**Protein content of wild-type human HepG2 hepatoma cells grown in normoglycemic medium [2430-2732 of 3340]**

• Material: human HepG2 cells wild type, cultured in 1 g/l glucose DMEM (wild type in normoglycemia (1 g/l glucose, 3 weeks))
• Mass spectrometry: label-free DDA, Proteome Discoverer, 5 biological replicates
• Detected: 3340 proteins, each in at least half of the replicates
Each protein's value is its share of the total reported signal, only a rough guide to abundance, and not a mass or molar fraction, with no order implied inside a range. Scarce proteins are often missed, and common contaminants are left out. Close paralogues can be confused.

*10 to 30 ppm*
RNA helicase aquarius (AQR); Arf-GAP with SH3 domain, ANK repeat and PH domain-containing protein 3 (ASAP3); Golgi-resident adenosine 3',5'-bisphosphate 3'-phosphatase (BPNT2); Peripheral plasma membrane protein CASK (CASK); N-acylneuraminate cytidylyltransferase (CMAS); Ubiquinone biosynthesis monooxygenase COQ6, mitochondrial (COQ6); Cytochrome P450 4F12 (CYP4F12); General transcription factor 3C polypeptide 4 (GTF3C4); Interleukin-6 receptor subunit beta (IL6ST); Protein lin-28 homolog B (LIN28B); Acyl-CoA:lysophosphatidylglycerol acyltransferase 1 (LPGAT1); tRNA (guanine-N(7)-)-methyltransferase (METTL1); Mevalonate kinase (MVK); Nicastrin (NCSTN); Protein NDRG2 (NDRG2); Arginine-hydroxylase NDUFAF5, mitochondrial (NDUFAF5); 28S rRNA (cytosine-C(5))-methyltransferase (NSUN5); N-terminal Xaa-Pro-Lys N-methyltransferase 1 (NTMT1); Protein O-glucosyltransferase 1 (POGLUT1).
Pseudouridylate synthase 7 homolog (PUS7); RNA-binding motif, single-stranded-interacting protein 1 (RBMS1); RELT-like protein 1 (RELL1); Superkiller complex protein 2 (SKIC2); Vinexin (SORBS3); Transcription elongation factor A protein 3 (TCEA3); Vacuole membrane protein 1 (VMP1).

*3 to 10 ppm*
Angio-associated migratory cell protein (AAMP); Multidrug resistance-associated protein 1 (ABCC1); ATP-binding cassette sub-family F member 3 (ABCF3); Actin-binding LIM protein 1 (ABLIM1); BRISC complex subunit Abraxas 2 (ABRAXAS2); Complex I assembly factor ACAD9, mitochondrial (ACAD9); Acyl-coenzyme A thioesterase 13 (ACOT13); Peroxisomal acyl-coenzyme A oxidase 3 (ACOX3); Acetyl-coenzyme A synthetase 2-like, mitochondrial (ACSS1); Beta-actin-like protein 2 (ACTBL2); Actin-related protein 2 (ACTR2); ADP-dependent glucokinase (ADPGK).
Type-1 angiotensin II receptor-associated protein (AGTRAP); Retinal dehydrogenase 2 (ALDH1A2); Alpha-methylacyl-CoA racemase (AMACR); Anthrax toxin receptor 2 (ANTXR2); AP-1 complex subunit gamma-1 (AP1G1); AP-2 complex subunit mu (AP2M1); Armadillo repeat-containing protein 6 (ARMC6); Damage-control phosphatase ARMT1 (ARMT1); Actin-related protein 2/3 complex subunit 5-like protein (ARPC5L); Outer mitochondrial transmembrane helix translocase (ATAD1); Arginyl-tRNA--protein transferase 1 (ATE1); Ubiquitin-like-conjugating enzyme ATG3 (ATG3).
Plasma membrane calcium-transporting ATPase 2 (ATP2B2); V-type proton ATPase 16 kDa proteolipid subunit c (ATP6V0C); V-type proton ATPase subunit C 1 (ATP6V1C1); BPTF-associated chromatin complex component 1 (BACC1); Tyrosine-protein kinase BAZ1B (BAZ1B); Dehydrogenase/reductase SDR family member 6 (BDH2); UPF0696 protein C11orf68 (C11orf68); Cell adhesion molecule 1 (CADM1); Macrophage-capping protein (CAPG); Calpain small subunit 1 (CAPNS1); Chromobox protein homolog 1 (CBX1); Coiled-coil domain-containing protein 6 (CCDC6).
Copper chaperone for superoxide dismutase (CCS); Cyclin-dependent kinase 2 (CDK2); CUGBP Elav-like family member 1 (CELF1); Major centromere autoantigen B (CENPB); Clustered mitochondria protein homolog (CLUH); Cap-specific mRNA (nucleoside-2'-O-)-methyltransferase 1 (CMTR1); Metal transporter CNNM3 (CNNM3); Conserved oligomeric Golgi complex subunit 7 (COG7); Coronin-2A (CORO2A); Carboxypeptidase N subunit 2 (CPN2); Carboxypeptidase Q (CPQ); Tyrosine-protein kinase CSK (CSK).
Lysosomal protective protein (CTSA); Cullin-3 (CUL3); Pre-mRNA-splicing factor CWC22 homolog (CWC22); Putative hydrolase DDAH2 (DDAH2); ATP-dependent RNA helicase DDX19B (DDX19B); Probable ATP-dependent RNA helicase DDX28 (DDX28); Probable ATP-dependent RNA helicase DDX52 (DDX52); Derlin-1 (DERL1); Pre-mRNA-splicing factor ATP-dependent RNA helicase DHX16 (DHX16); ATP-dependent DNA/RNA helicase DHX36 (DHX36); Protein diaphanous homolog 1 (DIAPH1); Dynein axonemal assembly factor 5 (DNAAF5).
DnaJ homolog subfamily C member 7 (DNAJC7); Enhancer of mRNA-decapping protein 3 (EDC3); Eukaryotic translation initiation factor 1b (EIF1B); Translation initiation factor eIF2B subunit beta (EIF2B2); Endonuclease G, mitochondrial (ENDOG); Epsin-1 (EPN1); Endoplasmic reticulum aminopeptidase 1 (ERAP1); Exocyst complex component 2 (EXOC2); Exosome complex component RRP4 (EXOSC2); FAS-associated factor 2 (FAF2); Soluble lamin-associated protein of 75 kDa (FAM169A); Protein FAM50A (FAM50A).
Phenylalanine--tRNA ligase, mitochondrial (FARS2); Formin-like protein 2 (FMNL2); Formin-binding protein 4 (FNBP4); Fibronectin type III domain-containing protein 3B (FNDC3B); Alpha-ketoglutarate-dependent dioxygenase FTO (FTO); N-acetylgalactosamine-6-sulfatase (GALNS); H/ACA ribonucleoprotein complex subunit 1 (GAR1); Transcriptional repressor p66-beta (GATAD2B); Glutamyl-tRNA(Gln) amidotransferase subunit C, mitochondrial (GATC); Geranylgeranyl pyrophosphate synthase (GGPS1); DNA replication complex GINS protein PSF3 (GINS3); Cytokine-like nuclear factor N-PAC (GLYR1).
Glia maturation factor beta (GMFB); Guanine nucleotide-binding protein G(I)/G(S)/G(T) subunit beta-2 (GNB2); Golgin subfamily A member 3 (GOLGA3); GPALPP motifs-containing protein 1 (GPALPP1); G patch domain-containing protein 1 (GPATCH1); COP9 signalosome complex subunit 1 (GPS1); Growth factor receptor-bound protein 2 (GRB2); Glutathione S-transferase theta-1 (GSTT1); Maleylacetoacetate isomerase (GSTZ1); Beta-hexosaminidase subunit alpha (HEXA); 4-hydroxyphenylpyruvate dioxygenase (HPD); Inactive hydroxysteroid dehydrogenase-like protein 1 (HSDL1).
Heat shock 70 kDa protein 13 (HSPA13); Inositol monophosphatase 1 (IMPA1); Inverted formin-2 (INF2); Insulin receptor (INSR); Importin-4 (IPO4); Integrin alpha-6 (ITGA6); Intersectin-2 (ITSN2); Sickle tail protein homolog (KIAA1217); Kinesin-like protein KIF1B (KIF1B); Importin subunit alpha-5 (KPNA1); L-2-hydroxyglutarate dehydrogenase, mitochondrial (L2HGDH); Lysosome-associated membrane glycoprotein 2 (LAMP2).
Leucine--tRNA ligase, mitochondrial (LARS2); Ribosomal biogenesis protein LAS1L (LAS1L); Low-density lipoprotein receptor (LDLR); Galectin-1 (LGALS1); Leucine-rich repeat and calponin homology domain-containing protein 4 (LRCH4); Large subunit GTPase 1 homolog (LSG1); U6 snRNA-associated Sm-like protein LSm2 (LSM2); U6 snRNA-associated Sm-like protein LSm5 (LSM5); Lanosterol synthase (LSS); Putative RNA-binding protein Luc7-like 1 (LUC7L); Acyl-protein thioesterase 1 (LYPLA1); Mitotic spindle assembly checkpoint protein MAD1 (MAD1L1).
Protein MAK16 homolog (MAK16); Protein MAL2 (MAL2); Alpha-mannosidase 2 (MAN2A1); Microtubule-associated protein 1S (MAP1S); Acyl-coenzyme A thioesterase MBLAC2 (MBLAC2); Germinal-center associated nuclear protein (MCM3AP); MTOR-associated protein MEAK7 (MEAK7); MMS19 nucleotide excision repair protein homolog (MMS19); Mpv17-like protein (MPV17L); rRNA methyltransferase 3, mitochondrial (MRM3); Small ribosomal subunit protein uS11m (MRPS11); DNA mismatch repair protein Msh2 (MSH2).
RNA-binding protein Musashi homolog 2 (MSI2); Mitochondrial amidoxime-reducing component 1 (MTARC1); Translation initiation factor IF-2, mitochondrial (MTIF2); Myelin expression factor 2 (MYEF2); Myosin light chain kinase, smooth muscle (MYLK); Putative nascent polypeptide-associated complex subunit alpha-like protein (NACA4P); N-acetyl-D-glucosamine kinase (NAGK); NAD(P)H-hydrate epimerase (NAXE); Condensin complex subunit 1 (NCAPD2); Condensin complex subunit 2 (NCAPH); Nck-associated protein 1 (NCKAP1); Nuclear receptor coactivator 4 (NCOA4).
NADH dehydrogenase [ubiquinone] 1 alpha subcomplex subunit 6 (NDUFA6); NADH dehydrogenase [ubiquinone] iron-sulfur protein 4, mitochondrial (NDUFS4); NIF3-like protein 1 (NIF3L1); MKI67 FHA domain-interacting nucleolar phosphoprotein (NIFK); Neurolysin, mitochondrial (NLN); Nucleoside diphosphate kinase A (NME1); H/ACA ribonucleoprotein complex subunit 3 (NOP10); Nitric oxide synthase-interacting protein (NOSIP); Cytosolic purine 5'-nucleotidase (NT5C2); Oxysterol-binding protein 1 (OSBP); Succinyl-CoA:3-ketoacid coenzyme A transferase 1, mitochondrial (OXCT1); Prolyl 3-hydroxylase 1 (P3H1).
Prolyl 4-hydroxylase subunit alpha-2 (P4HA2); Protein PAT1 homolog 1 (PATL1); PAX3- and PAX7-binding protein 1 (PAXBP1); Programmed cell death protein 4 (PDCD4); 3-phosphoinositide-dependent protein kinase 1 (PDPK1); Polyhomeotic-like protein 3 (PHC3); PHD finger protein 10 (PHF10); Phosphatidylinositol 4-kinase type 2-alpha (PI4K2A); PIH1 domain-containing protein 1 (PIH1D1); Plakophilin-4 (PKP4); Plexin-B2 (PLXNB2); Phosphomannomutase 2 (PMM2).
Bifunctional polynucleotide phosphatase/kinase (PNKP); DNA-directed RNA polymerase I subunit RPA1 (POLR1A); Nuclear envelope pore membrane protein POM 121 (POM121); Amidophosphoribosyltransferase (PPAT); Peptidyl-prolyl cis-trans isomerase-like 3 (PPIL3); Protein phosphatase methylesterase 1 (PPME1); E3 ubiquitin-protein ligase PPP1R11 (PPP1R11); Nuclear inhibitor of protein phosphatase 1 (PPP1R8); Peptidylprolyl isomerase domain and WD repeat-containing protein 1 (PPWD1); Prolyl endopeptidase (PREP); Prospero homeobox protein 1 (PROX1); Pre-mRNA-splicing factor 38B (PRPF38B).
Ribose-phosphate pyrophosphokinase 2 (PRPS2); Protein PRRC2C (PRRC2C); Proteasome assembly chaperone 1 (PSMG1); Polypyrimidine tract-binding protein 3 (PTBP3); Focal adhesion kinase 1 (PTK2); Transcriptional regulator protein Pur-beta (PURB); Sulfhydryl oxidase 2 (QSOX2); Ras-related protein Rab-32 (RAB32); Rab3 GTPase-activating protein catalytic subunit (RAB3GAP1); UV excision repair protein RAD23 homolog B (RAD23B); Ran-binding protein 10 (RANBP10); Ran-binding protein 9 (RANBP9).
Ras-related protein Rap-2b (RAP2B); RNA-binding protein 12B (RBM12B); E3 ubiquitin-protein ligase RBX1 (RBX1); Reticulocalbin-2 (RCN2); REST corepressor 1 (RCOR1); Replication factor C subunit 2 (RFC2); Man(5)GlcNAc(2)-PP-dolichol translocation protein RFT1 (RFT1); Regulator of microtubule dynamics protein 1 (RMDN1); Rho-associated protein kinase 1 (ROCK1); RNA polymerase II-associated protein 3 (RPAP3); Large ribosomal subunit protein uL29 (RPL35); Ribosomal protein S6 kinase alpha-1 (RPS6KA1).
Mitochondrial mRNA pseudouridine synthase RPUSD3 (RPUSD3); Protein S100-A1 (S100A1); Deoxynucleoside triphosphate triphosphohydrolase SAMHD1 (SAMHD1); Splicing factor, arginine/serine-rich 19 (SCAF1); SR-related and CTD-associated factor 8 (SCAF8); Sex comb on midleg-like protein 2 (SCML2); Epimerase family protein SDR39U1 (SDR39U1); Protein transport protein Sec24B (SEC24B); Ethanolaminephosphotransferase 1 (SELENOI); Septin-11 (SEPTIN11); Splicing factor 3B subunit 4 (SF3B4); Sex hormone-binding globulin (SHBG).
Paired amphipathic helix protein Sin3a (SIN3A); Solute carrier family 12 member 9 (SLC12A9); Neutral amino acid transporter A (SLC1A4); Sodium-dependent phosphate transporter 2 (SLC20A2); Cationic amino acid transporter 2 (SLC7A2); Ribosome biogenesis protein SLX9 homolog (SLX9); Mothers against decapentaplegic homolog 3 (SMAD3); Small nuclear ribonucleoprotein Sm D3 (SNRPD3); Sorting nexin-12 (SNX12); Sorting nexin-27 (SNX27); 28S rRNA (uridine-N(3))-methyltransferase (SPOUT1); Squalene monooxygenase (SQLE).
Serine/threonine-protein kinase 11-interacting protein (STK11IP); Serine/threonine-protein kinase 4 (STK4); Striatin (STRN); E3 ubiquitin-protein ligase CHIP (STUB1); Syntaxin-12 (STX12); Syntaxin-binding protein 4 (STXBP4); SUN domain-containing protein 2 (SUN2); Transcription elongation factor SPT4 (SUPT4H1); Transforming acidic coiled-coil-containing protein 1 (TACC1); Tubulin-folding cofactor B (TBCB); Transcription factor 20 (TCF20); Telomeric repeat-binding factor 2-interacting protein 1 (TERF2IP).
Dimethyladenosine transferase 2, mitochondrial (TFB2M); Transforming growth factor beta receptor type 3 (TGFBR3); Mitochondrial import inner membrane translocase subunit Tim22 (TIMM22); Transmembrane protein 177 (TMEM177); Transmembrane protein 263 (TMEM263); Transmembrane and ubiquitin-like domain-containing protein 1 (TMUB1); DNA topoisomerase 2-beta (TOP2B); EKC/KEOPS complex subunit TP53RK (TP53RK); TraB domain-containing protein (TRABD); Transcription intermediary factor 1-alpha (TRIM24); Telomerase RNA component interacting RNase (TRIR); Transformation/transcription domain-associated protein (TRRAP).
Testis-specific Y-encoded-like protein 1 (TSPYL1); Gamma-tubulin complex component 3 (TUBGCP3); Thioredoxin, mitochondrial (TXN2); Splicing factor U2AF 35 kDa subunit (U2AF1); (E3-independent) E2 ubiquitin-conjugating enzyme (UBE2O); Ubiquitin conjugation factor E4 A (UBE4A); Ubiquilin-4 (UBQLN4); Ufm1-specific protease 2 (UFSP2); Ubiquinol-cytochrome c reductase complex assembly factor 2 (UQCC2); Something about silencing protein 10 (UTP3); Vesicle-associated membrane protein 2 (VAMP2); Vasorin (VASN).
Vesicle transport through interaction with t-SNAREs homolog 1A (VTI1A); WD repeat-containing protein 11 (WDR11); WD repeat-containing protein 75 (WDR75); WD repeat-containing protein 81 (WDR81); Exportin-5 (XPO5); Protein YIF1B (YIF1B); Protein YIPF3 (YIPF3); Protein YIPF6 (YIPF6); Palmitoyltransferase ZDHHC5 (ZDHHC5); Zinc finger MYM-type protein 2 (ZMYM2); Zinc finger protein 830 (ZNF830); Zinc finger protein ZPR1 (ZPR1).
Centromere/kinetochore protein zw10 homolog (ZW10).